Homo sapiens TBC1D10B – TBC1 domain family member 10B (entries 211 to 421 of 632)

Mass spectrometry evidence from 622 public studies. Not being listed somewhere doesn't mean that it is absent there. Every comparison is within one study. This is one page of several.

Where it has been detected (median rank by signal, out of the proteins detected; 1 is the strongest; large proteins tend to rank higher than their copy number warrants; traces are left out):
Caco-2 cells (Homo sapiens with Severe acute respiratory syndrome coronavirus 2) [no. 3000 of 5200 (1 study)]
NCI-H1568 cells [no. 3500 of 7200 (1 study)]
skin fibroblasts [no. 2800 of 4500 (5 studies, 1700 to 3600)]
THP-1 cells (Homo sapiens with Semliki Forest virus) [no. 2900 of 4900 (1 study)]
PC-3 cells [no. 3600 of 7500 (5 studies, 1900 to 4600)]
placenta barrier model [no. 3500 of 7000 (1 study)]
451Lu cells [no. 2600 of 4000 (1 study)]
HAP1 cells [no. 3600 of 7200 (7 studies, 2500 to 5200)]
A549 cells (Homo sapiens with Influenza A virus) [no. 3900 of 8800 (2 studies, 3100 to 4800)]
SUM159PT cells [no. 3300 of 6000 (2 studies, 2400 to 4100)]
PL-21 cells [no. 3200 of 5700 (1 study)]
monocyte-derived mature dendritic cells (Homo sapiens with Human alphaherpesvirus 2) [no. 2600 of 3900 (1 study)]
HT-29 cells [no. 3600 of 7500 (5 studies, 2000 to 4800)]
HL-60 cells [no. 3200 of 5600 (2 studies, 2900 to 3400)]
SK-N-SH cells (Homo sapiens with Severe acute respiratory syndrome coronavirus 2) [no. 2900 of 4600 (1 study)]
MAST109 cells [no. 3900 of 8700 (1 study)]
K562 cells [no. 3500 of 6900 (15 studies, middle half 3200 to 3900)]
SNU-423 cells [no. 3400 of 6600 (1 study)]
valve interstitial cells [no. 3700 of 7600 (1 study)]
A549 cells [no. 3700 of 7400 (16 studies, middle half 2600 to 4200)]
HT-1080 cells [no. 3900 of 8200 (3 studies, 2900 to 5000)]
HEK293 Flp-In cells [no. 3900 of 8400 (1 study)]
iPSC-derived cardiomyocytes [no. 4500 of 11000 (1 study)]
occipital cortex [no. 2600 of 3800 (1 study)]
HK-2 cells (Homo sapiens with Severe acute respiratory syndrome coronavirus 2) [no. 2800 of 4300 (1 study)]
craniopharyngioma [no. 3100 of 5300 (1 study)]
KMS-34 cells [no. 2900 of 4700 (1 study)]
brain endothelial cells [no. 4000 of 8500 (1 study)]
T cells [no. 3100 of 5100 (3 studies, 2800 to 3500)]
HMC3 cells [no. 3900 of 8100 (2 studies, 3500 to 4200)]
breast tumor [no. 3000 of 4900 (3 studies, 2800 to 3300)]
pancreatic neuroendocrine neoplasm [no. 3600 of 7000 (1 study)]
kidney endothelial cells [no. 4000 of 8500 (1 study)]
ERα-CALUX cells [no. 3000 of 4700 (1 study)]
LS1034 cells [no. 3900 of 7900 (1 study)]
MDA-MB-231 cells [no. 3400 of 6100 (16 studies, middle half 3100 to 4400)]
telencephalic organoids [no. 3300 of 5900 (1 study)]
PANC-1 cells [no. 3900 of 7800 (3 studies, 2300 to 4700)]
hepatic stellate cells [no. 3500 of 6400 (1 study)]
RS4;11 cells [no. 3300 of 5800 (1 study)]
luminal progenitor cells [no. 3300 of 5800 (1 study)]
mammary epithelial and breast cancer cell lines [no. 2900 of 4300 (1 study)]
1BR3-hTERT cells [no. 3800 of 7400 (1 study)]
endothelial colony forming cells [no. 4000 of 8300 (1 study)]
MDA-MB-231-LM2 cells [no. 3300 of 5600 (1 study)]
EBC-1 cells [no. 3700 of 7100 (1 study)]
mammary xenograft tumor (Homo sapiens with Mus musculus) [no. 4000 of 8100 (1 study)]
dermal microvascular endothelial cells [no. 3600 of 6700 (2 studies, 2600 to 4600)]
hESC-derived organoids [no. 3700 of 7200 (1 study)]
iPSC-derived astrocytes [no. 3700 of 6900 (2 studies, 3600 to 3800)]
A431 cells [no. 4000 of 8000 (2 studies, 3500 to 4400)]
liver endothelial cells [no. 4100 of 8400 (1 study)]
Calu-3 cells (Homo sapiens with Severe acute respiratory syndrome coronavirus 2) [no. 3800 of 7400 (4 studies, 2300 to 5200)]
articular chondrocytes [no. 3800 of 7200 (1 study)]
pluripotent stem cell-derived neurons [no. 2800 of 4100 (1 study)]
UT-7 cells [no. 3400 of 5900 (1 study)]
cultured cancer cells [no. 4100 of 8300 (1 study)]
bronchoalveolar lavage fluid [no. 3000 of 4600 (1 study)]
MD55A3 cells [no. 3900 of 7700 (1 study)]
myotubes [no. 3100 of 4800 (1 study)]
THP-1 macrophages [no. 3300 of 5500 (6 studies, 1700 to 3600)]
SK-N-BE(2) cells [no. 3600 of 6600 (2 studies, 3600 to 3700)]
HEK293T cells (Homo sapiens with Severe acute respiratory syndrome coronavirus 2) [no. 3200 of 5200 (1 study)]
cervical squamous cell carcinoma cells [no. 3600 of 6300 (1 study)]
ML-2 cells [no. 3400 of 5800 (1 study)]
DKFZ-BT66 cells [no. 3400 of 5700 (1 study)]
Ishikawa cells [no. 3700 of 6800 (1 study)]
vertebra [no. 3400 of 5700 (1 study)]
TT cells [no. 4100 of 8100 (1 study)]
BE(2)-C cells [no. 3900 of 7400 (1 study)]
OPM-2 cells [no. 4100 of 8100 (1 study)]
WM239A cells [no. 3800 of 7200 (1 study)]
LS174T cells [no. 3500 of 6000 (1 study)]
glioblastoma cells [no. 3800 of 7200 (3 studies, 3400 to 4600)]
blastocyst [no. 3500 of 5800 (1 study)]
pancreatic islets [no. 3800 of 6900 (1 study)]
jejunal enterocytes [no. 3600 of 6200 (1 study)]
SK-N-BE(2) cells (Homo sapiens with Human alphaherpesvirus 3) [no. 3400 of 5600 (1 study)]
HBEC3-KT cells [no. 3100 of 4600 (1 study)]
RPMI-8226 cells [no. 3600 of 6200 (2 studies, 2500 to 4700)]
cardiac endothelial cells [no. 4200 of 8400 (1 study)]
HepG2 cells [no. 4100 of 7800 (12 studies, middle half 3600 to 4300)]
DKFZ-BT40 cells [no. 3500 of 5600 (1 study)]
trophectoderm-like cells [no. 4300 of 8600 (1 study)]
medulloblastoma [no. 4100 of 7700 (2 studies, 3500 to 4700)]
BT40 cells [no. 3200 of 4600 (1 study)]
SK-MEL-2 cells [no. 3800 of 6600 (1 study)]
SD-1 cells [no. 3600 of 5700 (1 study)]
dermal lymphatic endothelial cells [no. 3200 of 4600 (1 study)]
monocyte-derived macrophages [no. 3600 of 5800 (4 studies, 3300 to 4600)]
LNCaP cells [no. 3700 of 6300 (5 studies, 1300 to 4400)]
MCF10A cells [no. 4000 of 7200 (5 studies, 3200 to 4500)]
gastric cancer cell lines [no. 4100 of 7500 (1 study)]
TIG-3 cells [no. 3900 of 6700 (1 study)]
BT-474 cells [no. 3600 of 5800 (4 studies, 3100 to 4000)]
A375 cells [no. 3800 of 6400 (8 studies, middle half 3300 to 4100)]
SH-SY5Y cells [no. 4200 of 8000 (10 studies, middle half 3500 to 4500)]
A549 cells (Homo sapiens with Influenza B virus) [no. 3500 of 5300 (1 study)]
Huh7 cells (Homo sapiens with Severe acute respiratory syndrome coronavirus 2) [no. 4200 of 7600 (1 study)]
SIG-M5 cells [no. 3700 of 5800 (1 study)]
KM12C cells [no. 3900 of 6800 (1 study)]
Mono-Mac-6 cells [no. 3700 of 6000 (1 study)]
iPSC-derived dopaminergic neurons [no. 4500 of 8800 (1 study)]
H460 cells [no. 3900 of 6500 (1 study)]
OVCAR-8 cells [no. 3900 of 6600 (1 study)]
renal proximal tubular epithelial cells [no. 4200 of 7500 (1 study)]
DU145 cells [no. 3800 of 6000 (1 study)]
KCNR cells [no. 4500 of 8700 (1 study)]
renal proximal tubular epithelial cells (Homo sapiens with BK polyomavirus) [no. 4200 of 7500 (1 study)]
synovial membrane [no. 4100 of 7000 (1 study)]
memory T cells [no. 3600 of 5500 (1 study)]
ovarian clear cell carcinoma cells [no. 3800 of 6100 (1 study)]
organotypic epidermis [no. 4000 of 6700 (1 study)]
LM3 cells [no. 3500 of 5300 (1 study)]
HPNE cells [no. 3400 of 4900 (1 study)]
cultured breast cell line [no. 4100 of 6900 (1 study)]
ovarian tumor [no. 4200 of 7300 (3 studies, 3500 to 4300)]
EOL-1 cells [no. 3700 of 5900 (1 study)]
PNT1A cells [no. 3600 of 5300 (1 study)]
Huh7 cells (Homo sapiens with MERS coronavirus) [no. 4100 of 6900 (1 study)]
embryoid bodies [no. 4200 of 7200 (1 study)]
JeKo-1 cells [no. 3700 of 5500 (1 study)]
PLB-985 cells [no. 3800 of 5900 (1 study)]
fibroblasts (Homo sapiens with Human betaherpesvirus 5) [no. 4100 of 6900 (1 study)]
Caco-2 cells [no. 3600 of 5200 (1 study)]
induced pluripotent stem cells [no. 4300 of 7700 (7 studies, 1900 to 6100)]
leukemic stem/progenitor cells [no. 4400 of 7800 (1 study)]
IMR-90 cells [no. 4300 of 7500 (1 study)]
iPSC-derived myoblasts [no. 3800 of 5700 (1 study)]
cancer cell lines [no. 4300 of 7300 (1 study)]
SNU-C5 cells [no. 4500 of 8000 (1 study)]
MEG-01 cells [no. 4300 of 7300 (2 studies, 4200 to 4300)]
midbrain organoids [no. 4000 of 6300 (1 study)]
KM12SM cells [no. 4100 of 6700 (1 study)]
urothelial cells [no. 4400 of 7500 (1 study)]
SNU-C5 cells (Homo sapiens with Escherichia coli) [no. 4800 of 9100 (1 study)]
urothelial cells (Homo sapiens with BK polyomavirus) [no. 4400 of 7500 (1 study)]
QBI-293 cells [no. 4200 of 7000 (1 study)]
Ewing sarcoma xenograft tumors (Homo sapiens with Mus musculus) [no. 3800 of 5600 (1 study)]
HFFF-TERT fibroblasts (Homo sapiens with human cytomegalovirus) [no. 3800 of 5800 (1 study)]
naive T cells [no. 3700 of 5400 (1 study)]
astrocytes [no. 3800 of 5600 (1 study)]
lymphoma cell lines [no. 4900 of 9100 (1 study)]
kidney tubulointerstitium [no. 4200 of 6800 (1 study)]
pancreatic stroma [no. 3700 of 5300 (1 study)]
SKOV3-IP1 cells [no. 4100 of 6300 (1 study)]
LP-1 cells [no. 4600 of 8100 (1 study)]
MOLT-4 cells [no. 4000 of 6100 (1 study)]
OCI-AML5 cells [no. 3900 of 5900 (1 study)]
enteroids [no. 4100 of 6300 (1 study)]
HEL cells [no. 3800 of 5500 (1 study)]
H441 cells [no. 4500 of 7700 (2 studies, 4100 to 5000)]
A375R cells [no. 3900 of 5600 (1 study)]
colorectal tumor [no. 5200 of 10000 (1 study)]
cultured adipocytes [no. 4000 of 6000 (1 study)]
KBM-7 cells [no. 4500 of 7500 (1 study)]
exocrine pancreas [no. 4300 of 6700 (1 study)]
MelJuSo cells [no. 4300 of 6700 (1 study)]
soleus muscle [no. 4000 of 5800 (1 study)]
adrenal gland [no. 4200 of 6300 (1 study)]
HaCaT cells (Homo sapiens with Human alphaherpesvirus 1) [no. 4000 of 5800 (1 study)]
SW1463 cells [no. 4900 of 8600 (1 study)]
skin organoid epidermis [no. 4500 of 7100 (1 study)]
esophagus [no. 4100 of 6000 (1 study)]
NB4 cells [no. 4100 of 6000 (1 study)]
iPSC-derived endothelial cells [no. 4400 of 6700 (1 study)]
iPSC-derived macrophages [no. 4600 of 7200 (2 studies, 3600 to 5500)]
VL-17A cells [no. 4200 of 6100 (1 study)]
SW480 cells [no. 4500 of 6900 (5 studies, 2600 to 5600)]
PEO1 cells [no. 4300 of 6300 (1 study)]
colorectal cancer organoids [no. 4300 of 6300 (2 studies, 4300 to 4400)]
retinal pigment epithelium [no. 4600 of 7100 (1 study)]
patient-derived tumoroids [no. 4500 of 6600 (1 study)]
jejunal mucosa [no. 4400 of 6400 (1 study)]
K029A cells [no. 4500 of 6600 (1 study)]
OV231 cells [no. 4700 of 7200 (1 study)]
head and neck squamous cell carcinoma tumor [no. 5400 of 9200 (1 study)]
mobilized peripheral blood CD34+ cells [no. 5100 of 8300 (1 study)]
colon organoids [no. 4900 of 7500 (1 study)]
SU.86.86 cells [no. 5100 of 7900 (1 study)]
VCaP cells [no. 4900 of 7100 (1 study)]
HMy2.C1R cells [no. 5100 of 7700 (1 study)]
COR-L24 cells [no. 5500 of 8500 (1 study)]
KYSE-270 cells [no. 5500 of 8300 (1 study)]

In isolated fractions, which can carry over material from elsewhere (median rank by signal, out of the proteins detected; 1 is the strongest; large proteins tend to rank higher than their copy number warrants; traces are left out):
cingulate gyrus, sarkosyl-insoluble fraction [no. 210 of 1100 (1 study)]
plasma cells, cell surface [no. 510 of 3500 (1 study)]
adipocytes, mitochondria [no. 430 of 2000 (1 study)]
HEK293 cells, polysome fractions 11-20 [no. 540 of 2300 (1 study)]
HEK293T cells, extracellular vesicles [no. 750 of 4200 (1 study)]
angular gyrus, sarkosyl-insoluble fraction [no. 1200 of 7500 (1 study)]
fibroblasts, organelles (Homo sapiens with Murine respirovirus) [no. 1100 of 6700 (1 study)]
fibroblasts, organelles [no. 1200 of 6700 (1 study)]
MOLM-14 cells, extracellular vesicles [no. 780 of 2800 (1 study)]
LAPC-4 cells, extracellular vesicles [no. 1300 of 5600 (1 study)]
cerebral cortex, synaptoneurosomes [no. 1400 of 5400 (1 study)]
A549 cells, early endosomes (Homo sapiens with Influenza A virus) [no. 1900 of 7400 (1 study)]

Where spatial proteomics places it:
plasma membrane [MRC-5 cells, U2OS cells, THP-1 cells, iNeurons, A549 cells]
cytoplasm [MRC-5 cells, fibroblasts]

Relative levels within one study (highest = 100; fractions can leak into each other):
MCF7 cells 100, HCC1937 cells 83, SK-BR-3 cells 82, LCC2 cells 80, down to HCC70 cells 39
MDA-MB-453 cells 100, HCC1937 cells 96, MDA-MB-468 cells 53, BT-549 cells 47, down to HCC2157 cells 32
foreskin fibroblasts 100, embryoid bodies 42, induced pluripotent stem cells 40
RKO cells 100, HT-29 cells 65, induced pluripotent stem cells 37
foreskin fibroblasts 100, embryoid bodies 69, embryonic stem cells 48
SKM-1 cells 100, OCI-AML3 cells 76, MM6 cells 69, MM1 cells 60, down to HEL92.1.7 cells 15
TT cells 100, COR-L24 cells 43, SU.86.86 cells 43, KYSE-270 cells 35
fractions of trophectoderm stem cells: extracellular vesicles 100, whole 24
SNU-182 cells 100, HLF cells 90, HLE cells 83, PH5CH hepatocytes 79, down to HuH-1 cells 13
MCF7 cells 100, Jurkat cells 94, K562 cells 87, BLM cells 82, down to NCI-H2030 cells 42
Panc 10.05 cells 100, MIA PaCa-2 cells 98, PANC-1 cells 94, AsPC-1 cells 86, down to HPAC cells 23
SNU-182 cells 100, HLF cells 89, HLE cells 83, Hep3B cells 79, down to HuH-1 cells 13
fractions of HEK293T cells: whole 100, microsomes 78, REEP5-positive ER membrane vesicles 54